# Homo sapiens GRAMD2B GRAM domain-containing protein 2B

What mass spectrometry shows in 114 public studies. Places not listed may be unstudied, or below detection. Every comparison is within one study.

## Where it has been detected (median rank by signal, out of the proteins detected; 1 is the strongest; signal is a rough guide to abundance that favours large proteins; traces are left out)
PEO1 cells	rank 1600 of 6300 (1 study)
myoblasts (Homo sapiens with Zika virus)	rank 1200 of 3300 (1 study)
myoblasts	rank 1200 of 3400 (1 study)
iPSC-derived retinal pigment epithelium	rank 2100 of 7600 (1 study)
low-grade serous ovarian cancer cells	rank 1600 of 3400 (1 study)
BJ fibroblasts	rank 1400 of 2500 (1 study)
fibroblasts (Homo sapiens with Murine respirovirus)	rank 2600 of 7300 (1 study)
HFFF2 cells	rank 2500 of 6700 (1 study)
placental villi	rank 1900 of 3200 (1 study)
hepatic stellate cells	rank 2800 of 6400 (1 study)
placental villi (Homo sapiens with Zika virus)	rank 2000 of 3200 (1 study)
myotubes	rank 2100 of 3700 (2 studies, 1600 to 2700)
dermal fibroblasts	rank 2700 of 5900 (5 studies, 1500 to 5400)
CaOV3 cells	rank 2500 of 5000 (1 study)
dental pulp stem cells	rank 2400 of 4400 (1 study)
HFF-1 cells (Homo sapiens with Human betaherpesvirus 5)	rank 2600 of 5100 (1 study)
mesangial cells	rank 3000 of 6800 (1 study)
bone marrow mesenchymal stromal cells	rank 2600 of 4800 (2 studies, 2100 to 3000)
meibomian gland carcinoma cells	rank 2400 of 3800 (1 study)
MDA-MB-231 cells	rank 4000 of 9300 (2 studies, 3100 to 4800)
heart left ventricle	rank 3100 of 5500 (1 study)
ARPE-19 cells	rank 3800 of 8300 (1 study)
cardiac fibroblasts	rank 2600 of 3900 (1 study)
coronary artery smooth muscle cells	rank 2700 of 4000 (1 study)
granulosa cells	rank 3300 of 5700 (1 study)
HFF-1 cells	rank 3700 of 7200 (2 studies, 2600 to 4900)
synovial fibroblasts	rank 3400 of 6000 (1 study)
22Rv1 cells	rank 3200 of 5100 (1 study)
fibroblasts	rank 3900 of 7300 (3 studies, 2600 to 5100)
mesenchymal stem cells	rank 3900 of 7200 (2 studies)
OVCAR-8 cells	rank 3800 of 6600 (1 study)
iPSC-derived astrocytes	rank 3600 of 6000 (2 studies, 3300 to 3800)
BJ-5ta cells	rank 3700 of 6400 (1 study)
low-grade serous ovarian carcinoma cell lines	rank 3400 of 5500 (1 study)
DKFZ-BT40 cells	rank 3500 of 5600 (1 study)
SU.86.86 cells	rank 4200 of 7900 (1 study)
proximal tubular epithelial cells	rank 3800 of 6400 (1 study)
embryoid bodies	rank 4500 of 8900 (1 study)
PC-3 cells	rank 4300 of 8300 (2 studies, 3600 to 5100)
valve interstitial cells	rank 4200 of 7600 (1 study)
kidney tubular epithelial cells	rank 4600 of 9200 (1 study)
SKOV3-IP1 cells	rank 3900 of 6300 (1 study)
DKFZ-BT66 cells	rank 3700 of 5700 (1 study)
skin tumor	rank 4000 of 6500 (1 study)
HFFF2 cells (Homo sapiens with Human betaherpesvirus 5)	rank 4100 of 6800 (1 study)
intestinal organoid monolayers (Homo sapiens with microbial community)	rank 4000 of 6300 (1 study)
fibroblasts (Homo sapiens with Human betaherpesvirus 5)	rank 4200 of 6900 (1 study)
foreskin fibroblasts	rank 4800 of 9000 (1 study)
HCT116 cells	rank 4300 of 7300 (2 studies, 4200 to 4400)
N/TERT-1 keratinocytes	rank 4300 of 6900 (1 study)
BT-20 cells	rank 4700 of 8100 (1 study)
iPSC-derived endothelial cells	rank 4300 of 6700 (1 study)
OVCAR-3 cells	rank 4900 of 8700 (2 studies, 4100 to 5700)
HMC3 cells	rank 4800 of 8100 (2 studies, 4600 to 5100)
jejunal enterocytes	rank 4300 of 6200 (1 study)
LS1034 cells	rank 4900 of 7900 (1 study)
glioma stem cells	rank 4600 of 7000 (1 study)
Calu-3 cells	rank 4700 of 7400 (1 study)
iPSC-derived macrophages	rank 5400 of 9100 (1 study)
HFFF-TERT fibroblasts (Homo sapiens with human cytomegalovirus)	rank 4900 of 7300 (1 study)
MIA PaCa-2 cells	rank 5100 of 7800 (2 studies, 4500 to 5700)
osteoblasts	rank 4900 of 7100 (1 study)
Calu-3 cells (Homo sapiens with Severe acute respiratory syndrome coronavirus 2)	rank 5100 of 7400 (1 study)
A431 cells	rank 5300 of 7900 (1 study)
prefrontal cortex	rank 5600 of 8500 (1 study)
LNCaP cells	rank 6100 of 8800 (1 study)
embryonic stem cells	rank 6100 of 8900 (1 study)
MDA-MB-468 cells	rank 6900 of 11000 (1 study)
prostate cancer cells	rank 6800 of 9600 (1 study)
iPSC-derived cardiomyocytes	rank 7500 of 11000 (1 study)

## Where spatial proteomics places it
endoplasmic reticulum	SGBS adipocytes, CFBE41o- cells

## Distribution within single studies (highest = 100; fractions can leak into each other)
urinary tract cancer cells 100, biliary tract cancer cell lines 98, ovary cancer cell lines 98, pancreas cancer cell lines 69, down to bone cancer cell lines 18
HCC1937 cells 100, BT-549 cells 80, HCC1569 cells 74, HCC70 cells 56, down to SK-BR-3 cells 23
BT-20 cells 100, HCC38 cells 56, HCC1143 cells 50, SUM149PT cells 46, down to CAL-51 cells 21
MDA-MB-231 cells 100, BT-549 cells 89, HCC1937 cells 81, MDA-MB-468 cells 80, down to SUM185PE cells 45
hepatic stellate cells 100
foreskin fibroblasts 100, embryoid bodies 29, embryonic stem cells 26
foreskin fibroblasts 100, embryoid bodies 72, embryonic stem cells 30
CCRF-SB cells 100, COG-LL-317 cells 96, COG-LL-356h cells 81, MOLT-13 cells 61, down to NALM-6 cells 3
SU.86.86 cells 100, TT cells 37, KYSE-270 cells 31, COR-L24 cells 17

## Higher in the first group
6 Gy irradiation (48 h) vs untreated, in PBRM1 knockout cells [human 1BR3-hTERT immortalized fibroblasts]: 1.6× (n=2)
TNFa-mix vs untreated [human Caco-2 cells]: 1.6× (n=6)
embryoid body differentiation vs undifferentiated stem cells [embryoid bodies differentiated from human HS980 embryonic stem cells vs human HS980 embryonic stem cells]: 2.4× (n=3)
C9ORF72 frontotemporal dementia vs control [synaptosomes from postmortem human frontal cortex]: 1.9× (n=10)
10 mM FAC vs untreated [human Huh7 hepatoma cells]: 1.6× (n=4)
pro-fibrotic conditions (no bFGF, higher seeding density) vs control (bFGF) [decellularized extracellular matrix deposited by iPSC-derived cardiac fibroblasts]: 3.8× (n=3)
iPSC-derived endothelial cells (day 21) vs undifferentiated iPSCs [human iPSC-derived endothelial cells vs human induced pluripotent stem cells]: 3.8× (n=3)
day 17 of differentiation vs day 0 [human induced pluripotent stem cells differentiated into keratinocytes in culture]: 2.6× (n=5)
passage 0 vs day 17 of differentiation [human induced pluripotent stem cells differentiated into keratinocytes in culture]: 1.6× (n=5)
apical-out suspension culture vs Matrigel culture, both in differentiation medium for 6 days [human jejunal enteroids derived from adult stem cells]: 3.7× (n=4)
differentiation day 4 (96 h) vs proliferating myoblasts (day -1) [immortalized human KM155C25 skeletal muscle satellite cells]: 1.4× (n=3)
STARD7 shRNA knockdown vs control shRNA [human MCF7 breast cancer cells]: quantified only in STARD7 knockdown (n=3)
palbociclib (7 days) vs DMSO, in serum-containing medium [human MDA-MB-231 breast cancer cells]: 1.9× (n=2)
palbociclib (7 days) vs DMSO, serum-free medium for the last 24 h [human MDA-MB-231 breast cancer cells]: 1.5× (n=3)
RMC-7977 (168 h) vs DMSO [human PANC-1 pancreatic cancer cells]: 5.3× (n=3)
500 nM brequinar (7 days) vs DMSO [human PaTu-8902 pancreatic cancer cells]: 2.3× (n=3)
5 uM brequinar (7 days) vs DMSO [human PaTu-8902 pancreatic cancer cells]: 2.7× (n=3)
PC3 prostate cancer cells vs benign RWPE-1 cells, both in MEM [human PC3 prostate cancer cells vs human RWPE-1 benign prostate epithelial cells]: 4.4× (n=3)
JNJ-64619178 plus indisulam (96 h) vs DMSO [human PSN1 pancreatic cancer cells]: 1.7× (n=8)
ZNF217 knockout vs wild type [human RC-K8 lymphoma cell clones]: 1.4× (n=4)
rosiglitazone vs DMSO (8 days) [in vitro differentiated human SGBS adipocytes]: 1.7× (n=3)
differentiation for 10 days vs undifferentiated, wild type [human SH-SY5Y neuroblastoma cells]: 1.6× (n=3)
semantic dementia vs non-demented controls [laser-microdissected grey matter of temporal cortex from human post-mortem brain]: 1.8× (n=22)
1 nM R1881 for 28 h vs DMSO [human VCaP prostate cancer cells after 2 days in hormone-deprived medium]: 1.7× (n=3)

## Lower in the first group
invasive carcinoma vs FOXJ1-negative epithelium [laser-microdissected epithelial cells from human fallopian tube lesions and high-grade serous carcinoma]: 2× (n=6)
DMAG-17 (3 days) vs untreated [proliferative early-passage human IMR90 lung fibroblasts]: 1.5× (n=3)
iPSC 201B7 vs parental dermal fibroblasts [human induced pluripotent stem cells 201B7 vs human dermal fibroblasts HDF1388 in culture]: 2.5× (n=3)
erdafitinib-resistant vs parental [human JMSU1 bladder cancer cells]: 2.9× (n=3)
differentiation day 1 (24 h) vs proliferating myoblasts (day -1) [immortalized human KM155C25 skeletal muscle satellite cells]: 1.3× (n=3)
differentiation day 2 (48 h) vs proliferating myoblasts (day -1) [immortalized human KM155C25 skeletal muscle satellite cells]: 1.3× (n=3)
WEHI-092 (6 h) vs DMSO [human MDA-MB-231 breast cancer cells]: 1.5× (n=5)
doxycycline-induced CTTN knockdown vs uninduced [Mel-167 circulating melanoma tumor cell line with doxycycline-inducible CTTN shRNA]: 3.4× (n=3)
formalin-fixed paraffin-embedded vs fresh frozen preservation [WHO grade I meningioma tumour tissue from patients]: 1.9× (n=8)
48 h after enzymatic dissociation vs undissociated monolayer [human induced pluripotent stem cell-derived retinal pigment epithelium monolayers]: 1.7× (n=3)

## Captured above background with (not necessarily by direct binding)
LNA phosphorothioate SSO pull-down vs beads alone [streptavidin bead pull-downs from lysates of differentiated human KM571 muscle cells]: quantified only in LNA SSO (n=3)
tcDNA phosphorothioate SSO pull-down vs beads alone [streptavidin bead pull-downs from lysates of differentiated human KM571 muscle cells]: quantified only in tcDNA SSO (n=3)
tcDNA TSB-C1 pull-down vs beads alone [streptavidin bead pull-downs from lysates of differentiated human KM571 muscle cells]: quantified only in tcDNA TSB-C1 (n=3)
tcDNA TSB-T3 pull-down vs beads alone [streptavidin bead pull-downs from lysates of differentiated human KM571 muscle cells]: quantified only in tcDNA TSB-T3 (n=3)
TYK2-TurboID vs TurboID-GFP-NES, no IFN-α2 [streptavidin pull-downs of biotinylated proteins from human MRC-5/hTERT lung fibroblasts expressing TurboID fusions]: quantified only in TYK2 0 min (n=3)
HILPDA-TurboID pull-down vs NES-TurboID pull-down [streptavidin pull-downs from human RCC4 clear cell renal carcinoma cells expressing TurboID fusions]: quantified only in HILPDA bait (n=2)
APEX2-ULK1-K46I vs APEX2 alone, both tethered to mitochondria [APEX2 proximity-labelling streptavidin pull-downs from human U2OS Flp-In T-REx cells expressing mitochondria-anchored FRB-FIS1]: quantified only in ULK1 K46I (n=3)

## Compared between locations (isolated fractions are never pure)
foreskin fibroblasts vs H9 embryonic stem cells [Homo sapiens]: 3.8× higher (n=3)
foreskin fibroblasts vs HS980 embryonic stem cells [Homo sapiens]: 3.2× higher (n=3)
hepatic stellate cells vs hepatocytes [Homo sapiens]: quantified only in Stellate cells (n=3)
KURAMOCHI vs CAOV3 cells [Homo sapiens]: 7.6× lower (n=6)

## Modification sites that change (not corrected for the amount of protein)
S221 phosphorylation (Q96HH9): RICTOR shRNA vs scrambled shRNA, both not irradiated [human ACHN kidney cancer cells with RICTOR shRNA vs human ACHN kidney cancer cells with scrambled shRNA]: 6.1× higher (n=4)
S221 phosphorylation (Q96HH9): RICTOR shRNA vs scrambled shRNA, both after ionizing irradiation [human ACHN kidney cancer cells with RICTOR shRNA vs human ACHN kidney cancer cells with scrambled shRNA]: 4.9× higher (n=4)
S221 phosphorylation (Q96HH9): cisplatin for 24 h vs untreated, V5 control cells [human OVCAR5 ovarian cancer cells]: 2.4× higher (n=4)
S221 phosphorylation (Q96HH9): cisplatin for 24 h vs untreated, V5-CT45 cells [human OVCAR5 ovarian cancer cells]: 2.2× higher (n=4)
S221 phosphorylation (Q96HH9): MRTX1257 (72 h) vs DMSO [human SW837 colorectal cancer cells]: 1.4× higher (n=4)
S225 phosphorylation (Q96HH9): RICTOR shRNA vs scrambled shRNA, both not irradiated [human ACHN kidney cancer cells with RICTOR shRNA vs human ACHN kidney cancer cells with scrambled shRNA]: 6.2× higher (n=4)
S242 phosphorylation (Q96HH9): copanlisib (24 h) vs vehicle control (24 h) [human pancreatic ductal adenocarcinoma cells]: 1.8× lower (n=3)
S242 phosphorylation (Q96HH9): copanlisib plus subasumstat (24 h) vs vehicle control (24 h) [human pancreatic ductal adenocarcinoma cells]: 2× lower (n=3)
S252 phosphorylation (Q96HH9): tamoxifen-resistant (TAMR) vs parental, both serum-starved and unstimulated [human MCF7 breast cancer cells]: 8.6× higher (n=3)
S252 phosphorylation (Q96HH9): DYRK1A(WT)-SFB overexpression vs parental [human RPE-1 retinal pigment epithelial cells]: 1.7× higher (n=4)
S252 phosphorylation (Q96HH9): kinase-dead DYRK1A(K188R)-SFB vs wild-type DYRK1A-SFB overexpression [human RPE-1 retinal pigment epithelial cells]: 2.4× lower (n=4)
S252 phosphorylation (Q96HH9): 2 µM rosiglitazone vs solvent control [differentiated human SGBS adipocytes at day 12]: quantified only in solvent (n=4)
S29 phosphorylation (Q96HH9): DYRK1A(WT)-SFB overexpression vs parental [human RPE-1 retinal pigment epithelial cells]: 2.4× higher (n=4)
S29 phosphorylation (Q96HH9): kinase-dead DYRK1A(K188R)-SFB vs wild-type DYRK1A-SFB overexpression [human RPE-1 retinal pigment epithelial cells]: 2.1× lower (n=4)
S296 phosphorylation (Q96HH9): 10% serum (10 min) vs untreated [human HaCaT cells]: 3× higher (n=4)
S319 phosphorylation (Q96HH9): 10% serum (10 min) vs untreated [human cardiac myocytes (HCM) in culture]: 1.8× higher (n=4)
S44 phosphorylation (Q96HH9): 10% serum (10 min) vs untreated [human BT-474 cells]: 4.8× higher (n=4)
S44 phosphorylation (Q96HH9): 10% serum (10 min) vs untreated [human DLD-1 cells]: 17× higher (n=4)
S44 phosphorylation (Q96HH9): MRTX1257 (72 h) vs DMSO [human NCI-H358 lung cancer cells]: 1.7× higher (n=4)
S44 phosphorylation (Q96HH9): 10% serum (10 min) vs untreated [human HepG2 cells]: 3.8× higher (n=4)
S44 phosphorylation (Q96HH9): 10% serum (10 min) vs untreated [human ML-1 cells]: 2.5× higher (n=4)
S49 phosphorylation (Q96HH9): 10% serum (10 min) vs untreated [human ML-1 cells]: 2.9× higher (n=4)
S49 phosphorylation (Q96HH9): ETC-159 (56 h) vs vehicle [orthotopic xenograft tumours of human HPAF-II pancreatic cancer cells in NSG mice]: 1.8× higher (n=5)
S53 phosphorylation (Q96HH9): DYRK1A(WT)-SFB overexpression vs parental [human RPE-1 retinal pigment epithelial cells]: 3.6× higher (n=4)
S53 phosphorylation (Q96HH9): kinase-dead DYRK1A(K188R)-SFB vs wild-type DYRK1A-SFB overexpression [human RPE-1 retinal pigment epithelial cells]: 2.7× lower (n=4)
S71 phosphorylation (Q96HH9): HBSS starvation (1 h) vs fed DMEM [human A549 cells]: 2.7× higher (n=6)
S71 phosphorylation (Q96HH9): brigatinib (2.5 µM, 24 h) vs untreated [human OVCAR-8 ovarian cancer cells]: 2.5× lower (n=3)
S72 phosphorylation (Q96HH9): 10% serum (10 min) vs untreated [human BT-474 cells]: 34× lower (n=4)
S72 phosphorylation (Q96HH9): 10% serum (10 min) vs untreated [human HaCaT cells]: 1.6× higher (n=4)
S72 phosphorylation (Q96HH9): 10% serum (10 min) vs untreated [human HepG2 cells]: 8.3× higher (n=4)
S72 phosphorylation (Q96HH9): brigatinib (2.5 µM, 24 h) vs untreated [human OVCAR-8 ovarian cancer cells]: 2× lower (n=3)
T220 phosphorylation (Q96HH9): RICTOR shRNA vs scrambled shRNA, both not irradiated [human ACHN kidney cancer cells with RICTOR shRNA vs human ACHN kidney cancer cells with scrambled shRNA]: 6.2× higher (n=4)
T220 phosphorylation (Q96HH9): RICTOR shRNA vs scrambled shRNA, both after ionizing irradiation [human ACHN kidney cancer cells with RICTOR shRNA vs human ACHN kidney cancer cells with scrambled shRNA]: 5.5× higher (n=4)
T46 phosphorylation (Q96HH9): cisplatin for 24 h vs untreated, V5-CT45 cells [human OVCAR5 ovarian cancer cells]: quantified only in CT45 cisplatin 24h (n=4)
T51 phosphorylation (Q96HH9): 10% serum (10 min) vs untreated [human DLD-1 cells]: 8.5× higher (n=4)